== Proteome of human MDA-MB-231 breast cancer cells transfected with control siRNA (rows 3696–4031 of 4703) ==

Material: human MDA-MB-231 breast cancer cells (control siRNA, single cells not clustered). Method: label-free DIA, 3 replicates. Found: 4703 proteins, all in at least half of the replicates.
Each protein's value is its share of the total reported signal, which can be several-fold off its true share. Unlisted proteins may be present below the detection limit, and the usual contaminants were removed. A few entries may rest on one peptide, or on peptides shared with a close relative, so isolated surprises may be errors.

rank	symbol	description	share (ppm)	found in
3696	CD276	CD276 antigen	17	3/3
3697	ALDH4A1	Delta-1-pyrroline-5-carboxylate dehydrogenase, mitochondrial	17	3/3
3698	SPATA25	Spermatogenesis-associated protein 25	17	2/3
3699	ATRX	Transcriptional regulator ATRX	17	3/3
3700	BAZ2A	Bromodomain adjacent to zinc finger domain protein 2A	17	3/3
3701	SURF6	Surfeit locus protein 6	17	3/3
3702	GALK1	Galactokinase	17	3/3
3703	TRIM24	Transcription intermediary factor 1-alpha	17	3/3
3704	FUCA1	Tissue alpha-L-fucosidase	17	3/3
3705	BRD2	Bromodomain-containing protein 2	17	3/3
3706	TRIM21	E3 ubiquitin-protein ligase TRIM21	17	3/3
3707	PPOX	Protoporphyrinogen oxidase	17	3/3
3708	RRP36	Ribosomal RNA processing protein 36 homolog	17	3/3
3709	ARHGAP35	Rho GTPase-activating protein 35	17	3/3
3710	SIPA1L3	Signal-induced proliferation-associated 1-like protein 3	17	3/3
3711	LAMB2	Laminin subunit beta-2	17	3/3
3712	ITGA1	Integrin alpha-1	17	3/3
3713	SLC39A13	Zinc transporter ZIP13	17	3/3
3714	IRF2BPL	Probable E3 ubiquitin-protein ligase IRF2BPL	17	3/3
3715	GSDMA	Gasdermin-A	17	3/3
3716	UXS1	UDP-glucuronic acid decarboxylase 1	17	3/3
3717	MED12	Mediator of RNA polymerase II transcription subunit 12	17	3/3
3718	NT5DC2	5'-nucleotidase domain-containing protein 2	17	3/3
3719	CLDN12	Claudin-12	17	3/3
3720	SNIP1	Smad nuclear-interacting protein 1	17	3/3
3721	EPHB4	Ephrin type-B receptor 4	17	3/3
3722	PPIE	Peptidyl-prolyl cis-trans isomerase E	17	3/3
3723	WASHC5	WASH complex subunit 5	17	3/3
3724	NAE1	NEDD8-activating enzyme E1 regulatory subunit	17	3/3
3725	HMGN4	High mobility group nucleosome-binding domain-containing protein 4	17	3/3
3726	CNOT7	CCR4-NOT transcription complex subunit 7	17	3/3
3727	VPS50	Syndetin	17	3/3
3728	SH3GLB2	Endophilin-B2	17	3/3
3729	TMEM223	Transmembrane protein 223	17	3/3
3730	RSRC2	Arginine/serine-rich coiled-coil protein 2	17	3/3
3731	GLMN	Glomulin	17	3/3
3732	SNX12	Sorting nexin-12	17	3/3
3733	UAP1L1	UDP-N-acetylhexosamine pyrophosphorylase-like protein 1	17	3/3
3734	ZRANB2	Zinc finger Ran-binding domain-containing protein 2	17	3/3
3735	DOHH	Deoxyhypusine hydroxylase	17	3/3
3736	WASH3P	Putative WAS protein family homolog 3	17	3/3
3737	FUNDC1	FUN14 domain-containing protein 1	17	3/3
3738	CASP6	Caspase-6	17	3/3
3739	NFYC	Nuclear transcription factor Y subunit gamma	17	3/3
3740	AARS2	Alanine--tRNA ligase, mitochondrial	17	3/3
3741	FUCA2	Plasma alpha-L-fucosidase	17	3/3
3742	DHX36	ATP-dependent DNA/RNA helicase DHX36	17	3/3
3743	RHBDD2	Rhomboid domain-containing protein 2	17	3/3
3744	SMURF2	E3 ubiquitin-protein ligase SMURF2	17	3/3
3745	RTF1	RNA polymerase-associated protein RTF1 homolog	17	3/3
3746	EDC3	Enhancer of mRNA-decapping protein 3	17	3/3
3747	BPNT1	3'(2'),5'-bisphosphate nucleotidase 1	17	3/3
3748	NTPCR	Cancer-related nucleoside-triphosphatase	17	3/3
3749	VPS28	Vacuolar protein sorting-associated protein 28 homolog	17	3/3
3750	GTF2E2	Transcription initiation factor IIE subunit beta	17	3/3
3751	CD274	Programmed cell death 1 ligand 1	16	3/3
3752	CDCA5	Sororin	16	3/3
3753	SLC30A6	Zinc transporter 6	16	3/3
3754	NELFE	Negative elongation factor E	16	3/3
3755	SLC9A6	Sodium/hydrogen exchanger 6	16	3/3
3756	TM4SF1	Transmembrane 4 L6 family member 1	16	3/3
3757	DBI	Acyl-CoA-binding protein	16	3/3
3758	DNAJC19	Mitochondrial import inner membrane translocase subunit TIM14	16	3/3
3759	MRPS5	Small ribosomal subunit protein uS5m	16	3/3
3760	NIPBL	Nipped-B-like protein	16	3/3
3761	APOOL	MICOS complex subunit MIC27	16	3/3
3762	TSPAN3	Tetraspanin-3	16	3/3
3763	UBQLN2	Ubiquilin-2	16	3/3
3764	PDCL3	Phosducin-like protein 3	16	3/3
3765	SEC23IP	SEC23-interacting protein	16	3/3
3766	SLC30A9	Proton-coupled zinc antiporter SLC30A9, mitochondrial	16	3/3
3767	SNX21	Sorting nexin-21	16	3/3
3768	GMPPA	Mannose-1-phosphate guanylyltransferase regulatory subunit alpha	16	3/3
3769	TIPRL	TIP41-like protein	16	3/3
3770	VPS53	Vacuolar protein sorting-associated protein 53 homolog	16	3/3
3771	BPHL	Serine hydrolase BPHL	16	3/3
3772	TSPAN6	Tetraspanin-6	16	3/3
3773	ZCCHC9	Zinc finger CCHC domain-containing protein 9	16	3/3
3774	DMAP1	DNA methyltransferase 1-associated protein 1	16	3/3
3775	TLCD4	TLC domain-containing protein 4	16	3/3
3776	UBE2J1	Ubiquitin-conjugating enzyme E2 J1	16	3/3
3777	MLH1	DNA mismatch repair protein Mlh1	16	3/3
3778	GXYLT1	Glucoside xylosyltransferase 1	16	3/3
3779	SMG9	Nonsense-mediated mRNA decay factor SMG9	16	3/3
3780	NCKIPSD	NCK-interacting protein with SH3 domain	16	3/3
3781	PYM1	Partner of Y14 and mago	16	3/3
3782	DDX55	ATP-dependent RNA helicase DDX55	16	3/3
3783	ZMYM3	Zinc finger MYM-type protein 3	16	3/3
3784	CLK1	Dual specificity protein kinase CLK1	16	3/3
3785	DPM3	Dolichol-phosphate mannosyltransferase subunit 3	16	3/3
3786	RPTOR	Regulatory-associated protein of mTOR	16	3/3
3787	SDHAF2	Succinate dehydrogenase assembly factor 2, mitochondrial	16	3/3
3788	MED23	Mediator of RNA polymerase II transcription subunit 23	16	3/3
3789	GPN1	GPN-loop GTPase 1	16	3/3
3790	YTHDF1	YTH domain-containing family protein 1	16	3/3
3791	NR2C2AP	Nuclear receptor 2C2-associated protein	16	3/3
3792	TSEN34	tRNA-splicing endonuclease subunit Sen34	16	3/3
3793	MTIF3	Translation initiation factor IF-3, mitochondrial	16	3/3
3794	PIK3R4	Phosphoinositide 3-kinase regulatory subunit 4	16	3/3
3795	THNSL1	Threonine synthase-like 1	16	3/3
3796	CYB561D2	Transmembrane reductase CYB561D2	16	3/3
3797	LPCAT4	Lysophospholipid acyltransferase LPCAT4	16	3/3
3798	CFDP1	Craniofacial development protein 1	16	3/3
3799	ACSM4	Acyl-coenzyme A synthetase ACSM4, mitochondrial	16	3/3
3800	CC2D1B	Coiled-coil and C2 domain-containing protein 1B	16	3/3
3801	SMC6	Structural maintenance of chromosomes protein 6	16	3/3
3802	CYRIA	CYFIP-related Rac1 interactor A	16	3/3
3803	PLS1	Plastin-1	16	3/3
3804	YES1	Tyrosine-protein kinase Yes	16	3/3
3805	ALG9	Alpha-1,2-mannosyltransferase ALG9	16	3/3
3806	IGFBP7	Insulin-like growth factor-binding protein 7	16	3/3
3807	CYB561	Transmembrane ascorbate-dependent reductase CYB561	16	3/3
3808	NOSIP	Nitric oxide synthase-interacting protein	16	3/3
3809	P4HTM	Transmembrane prolyl 4-hydroxylase	16	3/3
3810	TRMT5	tRNA (guanine(37)-N(1))-methyltransferase	16	3/3
3811	DBR1	Lariat debranching enzyme	16	3/3
3812	TAOK1	Serine/threonine-protein kinase TAO1	16	3/3
3813	KIAA1217	Sickle tail protein homolog	16	3/3
3814	TTC9C	Tetratricopeptide repeat protein 9C	16	3/3
3815	GUSB	Beta-glucuronidase	16	3/3
3816	EPHX4	Epoxide hydrolase 4	15	3/3
3817	RPP14	Ribonuclease P protein subunit p14	15	3/3
3818	RAI14	Ankycorbin	15	3/3
3819	ELMO2	Engulfment and cell motility protein 2	15	3/3
3820	GGT1	Glutathione hydrolase 1 proenzyme	15	3/3
3821	NOTCH1	Neurogenic locus notch homolog protein 1	15	3/3
3822	GEMIN2	Gem-associated protein 2	15	3/3
3823	GLMP	Glycosylated lysosomal membrane protein	15	3/3
3824	FOXK2	Forkhead box protein K2	15	3/3
3825	MRPS18A	Large ribosomal subunit protein mL66	15	3/3
3826	VMA12	Vacuolar ATPase assembly protein VMA12	15	3/3
3827	TBC1D4	TBC1 domain family member 4	15	3/3
3828	ARHGAP5	Rho GTPase-activating protein 5	15	3/3
3829	BAD	Bcl2-associated agonist of cell death	15	3/3
3830	PPP3CC	Serine/threonine-protein phosphatase 2B catalytic subunit gamma isoform	15	3/3
3831	PPP6R1	Serine/threonine-protein phosphatase 6 regulatory subunit 1	15	3/3
3832	AFG2B	ATPase family gene 2 protein homolog B	15	3/3
3833	CDC26	Anaphase-promoting complex subunit CDC26	15	3/3
3834	CCDC22	Coiled-coil domain-containing protein 22	15	3/3
3835	ELP1	Elongator complex protein 1	15	3/3
3836	UPP2	Uridine phosphorylase 2	15	2/3
3837	TIMM10	Mitochondrial import inner membrane translocase subunit Tim10	15	3/3
3838	CCZ1B	Vacuolar fusion protein CCZ1 homolog B	15	3/3
3839	TENT5C	Terminal nucleotidyltransferase 5C	15	3/3
3840	ALG11	GDP-Man:Man(3)GlcNAc(2)-PP-Dol alpha-1,2-mannosyltransferase	15	3/3
3841	FLAD1	FAD synthase	15	3/3
3842	ETFDH	Electron transfer flavoprotein-ubiquinone oxidoreductase, mitochondrial	15	3/3
3843	KPNA1	Importin subunit alpha-5	15	3/3
3844	EHMT2	Histone-lysine N-methyltransferase EHMT2	15	3/3
3845	ARL8A	ADP-ribosylation factor-like protein 8A	15	3/3
3846	EGLN1	Egl nine homolog 1	15	3/3
3847	TRMT6	tRNA (adenine(58)-N(1))-methyltransferase non-catalytic subunit TRM6	15	3/3
3848	PALS1	Protein PALS1	15	3/3
3849	ABCD4	Lysosomal cobalamin transporter ABCD4	15	3/3
3850	TSNAX	Translin-associated protein X	15	3/3
3851	WNK1	Serine/threonine-protein kinase WNK1	15	3/3
3852	GNB3	Guanine nucleotide-binding protein G(I)/G(S)/G(T) subunit beta-3	15	2/3
3853	RARS2	Probable arginine--tRNA ligase, mitochondrial	15	3/3
3854	TGOLN2	Trans-Golgi network integral membrane protein 2	15	3/3
3855	ATXN2	Ataxin-2	15	3/3
3856	KIF18B	Kinesin-like protein KIF18B	15	3/3
3857	PSMB10	Proteasome subunit beta type-10	15	3/3
3858	INTS6	Integrator complex subunit 6	15	3/3
3859	HLA-DPA1	HLA class II histocompatibility antigen, DP alpha 1 chain	15	3/3
3860	PRIM2	DNA primase large subunit	15	3/3
3861	POLR1D	DNA-directed RNA polymerases I and III subunit RPAC2	15	3/3
3862	CHAF1A	Chromatin assembly factor 1 subunit A	15	3/3
3863	SMTN	Smoothelin	15	3/3
3864	SVIP	Small VCP/p97-interacting protein	15	3/3
3865	RRP8	Ribosomal RNA-processing protein 8	15	3/3
3866	SMC5	Structural maintenance of chromosomes protein 5	15	3/3
3867	ZC3HC1	Zinc finger C3HC-type protein 1	15	3/3
3868	NHLRC3	NHL repeat-containing protein 3	15	3/3
3869	VMP1	Vacuole membrane protein 1	15	3/3
3870	COX7B	Cytochrome c oxidase subunit 7B, mitochondrial	15	3/3
3871	CHD9	Chromodomain-helicase-DNA-binding protein 9	14	3/3
3872	DCAF7	DDB1- and CUL4-associated factor 7	14	3/3
3873	ALDH16A1	Aldehyde dehydrogenase family 16 member A1	14	3/3
3874	NIF3L1	NIF3-like protein 1	14	3/3
3875	NOM1	Nucleolar MIF4G domain-containing protein 1	14	3/3
3876	POLR2I	DNA-directed RNA polymerase II subunit RPB9	14	3/3
3877	TLR2	Toll-like receptor 2	14	3/3
3878	SLC15A4	Solute carrier family 15 member 4	14	3/3
3879	PTPRF	Receptor-type tyrosine-protein phosphatase F	14	3/3
3880	MCRIP1	Mapk-regulated corepressor-interacting protein 1	14	3/3
3881	SCPEP1	Retinoid-inducible serine carboxypeptidase	14	3/3
3882	PPP2R5E	Serine/threonine-protein phosphatase 2A 56 kDa regulatory subunit epsilon isoform	14	3/3
3883	ARMT1	Damage-control phosphatase ARMT1	14	3/3
3884	SYNE2	Nesprin-2	14	3/3
3885	SLC27A1	Long-chain fatty acid transport protein 1	14	3/3
3886	NIT1	Deaminated glutathione amidase	14	3/3
3887	PARN	Poly(A)-specific ribonuclease PARN	14	3/3
3888	TMEM161A	Transmembrane protein 161A	14	3/3
3889	FARP1	FERM, ARHGEF and pleckstrin domain-containing protein 1	14	3/3
3890	MORC3	MORC family CW-type zinc finger protein 3	14	3/3
3891	COMMD3	COMM domain-containing protein 3	14	3/3
3892	UBE2V2	Ubiquitin-conjugating enzyme E2 variant 2	14	3/3
3893	ATP2A1	Sarcoplasmic/endoplasmic reticulum calcium ATPase 1	14	2/3
3894	SLC25A17	Peroxisomal membrane protein PMP34	14	3/3
3895	TRAF1	TNF receptor-associated factor 1	14	3/3
3896	LAMTOR2	Ragulator complex protein LAMTOR2	14	3/3
3897	NEPRO	Nucleolus and neural progenitor protein	14	3/3
3898	SF3B5	Splicing factor 3B subunit 5	14	3/3
3899	CDK12	Cyclin-dependent kinase 12	14	3/3
3900	TBC1D2	TBC1 domain family member 2A	14	3/3
3901	DDX31	ATP-dependent DNA helicase DDX31	14	3/3
3902	PRR11	Proline-rich protein 11	14	3/3
3903	DAB2	Disabled homolog 2	14	3/3
3904	RBM19	Probable RNA-binding protein 19	14	3/3
3905	EXOSC5	Exosome complex component RRP46	14	3/3
3906	EXOC8	Exocyst complex component 8	14	3/3
3907	RPS27A	Ubiquitin-ribosomal protein eS31 fusion protein	14	3/3
3908	MTERF3	Transcription termination factor 3, mitochondrial	14	3/3
3909	B3GALT6	Beta-1,3-galactosyltransferase 6	14	3/3
3910	HELLS	Lymphoid-specific helicase	14	3/3
3911	HECTD1	E3 ubiquitin-protein ligase HECTD1	14	3/3
3912	MED4	Mediator of RNA polymerase II transcription subunit 4	14	3/3
3913	EID3	EP300-interacting inhibitor of differentiation 3	14	3/3
3914	PRPSAP1	Phosphoribosyl pyrophosphate synthase-associated protein 1	14	3/3
3915	NT5C	5'(3')-deoxyribonucleotidase, cytosolic type	14	3/3
3916	MED20	Mediator of RNA polymerase II transcription subunit 20	14	3/3
3917	RHOBTB3	Rho-related BTB domain-containing protein 3	14	3/3
3918	STAMBPL1	AMSH-like protease	14	3/3
3919	UPP1	Uridine phosphorylase 1	14	3/3
3920	GCSH	Glycine cleavage system H protein, mitochondrial	14	3/3
3921	CYSTM1	Cysteine-rich and transmembrane domain-containing protein 1	14	3/3
3922	RNF114	E3 ubiquitin-protein ligase RNF114	14	3/3
3923	RUNX1	Runt-related transcription factor 1	14	3/3
3924	FRYL	Protein furry homolog-like	14	3/3
3925	PTPMT1	Phosphatidylglycerophosphatase and protein-tyrosine phosphatase 1	14	3/3
3926	C6orf120	UPF0669 protein C6orf120	14	3/3
3927	TMEM120A	Transmembrane protein 120A	14	3/3
3928	PTPN2	Tyrosine-protein phosphatase non-receptor type 2	14	3/3
3929	THUMPD1	THUMP domain-containing protein 1	14	2/3
3930	OAS2	2'-5'-oligoadenylate synthase 2	14	3/3
3931	PRNP	Major prion protein	14	3/3
3932	GDAP1	Ganglioside-induced differentiation-associated protein 1	14	3/3
3933	RASA3	Ras GTPase-activating protein 3	14	3/3
3934	MSMO1	Methylsterol monooxygenase 1	14	3/3
3935	THUMPD3	tRNA (guanine(6)-N(2))-methyltransferase THUMP3	14	3/3
3936	KIN	DNA/RNA-binding protein KIN17	14	3/3
3937	NUDT9	ADP-ribose pyrophosphatase, mitochondrial	14	3/3
3938	RIPOR1	Rho family-interacting cell polarization regulator 1	14	3/3
3939	HTRA1	Serine protease HTRA1	14	3/3
3940	SLC38A10	Solute carrier family 38 member 10	13	3/3
3941	HLTF	Helicase-like transcription factor	13	3/3
3942	ITGAE	Integrin alpha-E	13	3/3
3943	PDZD8	PDZ domain-containing protein 8	13	3/3
3944	PATL1	Protein PAT1 homolog 1	13	3/3
3945	KDM3B	Lysine-specific demethylase 3B	13	3/3
3946	MRFAP1	MORF4 family-associated protein 1	13	3/3
3947	NVL	Nuclear valosin-containing protein-like	13	3/3
3948	PRKD2	Serine/threonine-protein kinase D2	13	3/3
3949	COX18	Cytochrome c oxidase assembly protein COX18, mitochondrial	13	3/3
3950	COL7A1	Collagen alpha-1(VII) chain	13	3/3
3951	HLA-DMB	HLA class II histocompatibility antigen, DM beta chain	13	3/3
3952	MYL9	Myosin regulatory light polypeptide 9	13	3/3
3953	DCUN1D5	DCN1-like protein 5	13	3/3
3954	TSKU	Tsukushi	13	3/3
3955	PRPF38B	Pre-mRNA-splicing factor 38B	13	3/3
3956	NEXN	Nexilin	13	3/3
3957	C6orf47	Uncharacterized protein C6orf47	13	3/3
3958	UBE2G1	Ubiquitin-conjugating enzyme E2 G1	13	3/3
3959	METTL14	N(6)-adenosine-methyltransferase non-catalytic subunit METTL14	13	3/3
3960	ABCC3	ATP-binding cassette sub-family C member 3	13	3/3
3961	POLR3C	DNA-directed RNA polymerase III subunit RPC3	13	3/3
3962	ACTR10	Actin-related protein 10	13	3/3
3963	PRC1	Protein regulator of cytokinesis 1	13	3/3
3964	GTF2E1	General transcription factor IIE subunit 1	13	3/3
3965	TMEM50B	Transmembrane protein 50B	13	3/3
3966	SACS	Sacsin	13	3/3
3967	NDUFAF5	Arginine-hydroxylase NDUFAF5, mitochondrial	13	3/3
3968	TELO2	Telomere length regulation protein TEL2 homolog	13	3/3
3969	DOLK	Dolichol kinase	13	3/3
3970	SPAG7	Sperm-associated antigen 7	13	3/3
3971	ABCC12	ATP-binding cassette sub-family C member 12	13	2/3
3972	SCO2	Protein SCO2 homolog, mitochondrial	13	3/3
3973	C17orf75	Protein Njmu-R1	13	3/3
3974	F2RL1	Proteinase-activated receptor 2	13	3/3
3975	POGLUT1	Protein O-glucosyltransferase 1	13	3/3
3976	EVI2B	Protein EVI2B	13	3/3
3977	SEPTIN8	Septin-8	13	3/3
3978	PANX1	Pannexin-1	13	3/3
3979	ATP11A	Phospholipid-transporting ATPase IH	13	3/3
3980	OTUD4	OTU domain-containing protein 4	13	3/3
3981	SLC25A40	Mitochondrial glutathione transporter SLC25A40	13	3/3
3982	SRBD1	S1 RNA-binding domain-containing protein 1	13	3/3
3983	MON2	Protein MON2 homolog	13	3/3
3984	OSGEP	tRNA N6-adenosine threonylcarbamoyltransferase	13	3/3
3985	MAEA	E3 ubiquitin-protein transferase MAEA	13	3/3
3986	ITPRIP	Inositol 1,4,5-trisphosphate receptor-interacting protein	13	3/3
3987	GALNT10	Polypeptide N-acetylgalactosaminyltransferase 10	13	3/3
3988	RIOK1	Serine/threonine-protein kinase RIO1	12	3/3
3989	PSMG2	Proteasome assembly chaperone 2	12	3/3
3990	AUH	Methylglutaconyl-CoA hydratase, mitochondrial	12	2/3
3991	GMPPB	Mannose-1-phosphate guanylyltransferase catalytic subunit beta	12	3/3
3992	PTPN12	Tyrosine-protein phosphatase non-receptor type 12	12	3/3
3993	ATF6B	Cyclic AMP-dependent transcription factor ATF-6 beta	12	3/3
3994	DIAPH3	Protein diaphanous homolog 3	12	3/3
3995	NAT14	Probable N-acetyltransferase 14	12	3/3
3996	EHBP1	EH domain-binding protein 1	12	3/3
3997	METTL17	Ribosome assembly protein METTL17, mitochondrial	12	3/3
3998	OXSM	3-oxoacyl-[acyl-carrier-protein] synthase, mitochondrial	12	3/3
3999	HINT3	Adenosine 5'-monophosphoramidase HINT3	12	3/3
4000	NT5C2	Cytosolic purine 5'-nucleotidase	12	3/3
4001	GNB4	Guanine nucleotide-binding protein subunit beta-4	12	3/3
4002	LMBRD2	G-protein coupled receptor-associated protein LMBRD2	12	3/3
4003	SDR39U1	Epimerase family protein SDR39U1	12	3/3
4004	BCKDK	Branched-chain alpha-ketoacid dehydrogenase kinase	12	3/3
4005	DGAT1	Diacylglycerol O-acyltransferase 1	12	3/3
4006	AKT2	RAC-beta serine/threonine-protein kinase	12	3/3
4007	SMARCA2	SWI/SNF-related matrix-associated actin-dependent regulator of chromatin subfamily A member 2	12	3/3
4008	ATP2B2	Plasma membrane calcium-transporting ATPase 2	12	3/3
4009	DPAGT1	UDP-N-acetylglucosamine--dolichyl-phosphate N-acetylglucosaminephosphotransferase	12	3/3
4010	CDK8	Cyclin-dependent kinase 8	12	2/3
4011	DOCK5	Dedicator of cytokinesis protein 5	12	3/3
4012	CCDC9B	Coiled-coil domain-containing protein 9B	12	3/3
4013	GBP2	Guanylate-binding protein 2	12	3/3
4014	ECT2	Protein ECT2	12	3/3
4015	TLCD1	TLC domain-containing protein 1	12	3/3
4016	ROMO1	Reactive oxygen species modulator 1	12	3/3
4017	TYSND1	Peroxisomal leader peptide-processing protease	12	3/3
4018	CAMLG	Guided entry of tail-anchored proteins factor CAMLG	12	3/3
4019	IGFBP6	Insulin-like growth factor-binding protein 6	12	3/3
4020	MELK	Maternal embryonic leucine zipper kinase	12	3/3
4021	DOLPP1	Dolichyldiphosphatase 1	12	3/3
4022	ABCB6	ATP-binding cassette sub-family B member 6	12	3/3
4023	TBK1	Serine/threonine-protein kinase TBK1	12	3/3
4024	RPL26L1	Ribosomal protein uL24-like	12	3/3
4025	LANCL1	Glutathione S-transferase LANCL1	12	3/3
4026	PUDP	Pseudouridine-5'-phosphatase	12	3/3
4027	PEG10	Retrotransposon-derived protein PEG10	12	3/3
4028	SRGAP2	SLIT-ROBO Rho GTPase-activating protein 2	12	3/3
4029	TRMT1	tRNA (guanine(26)-N(2))-dimethyltransferase	12	3/3
4030	PRORP	Mitochondrial ribonuclease P catalytic subunit	12	3/3
4031	IFI35	Interferon-induced 35 kDa protein	12	3/3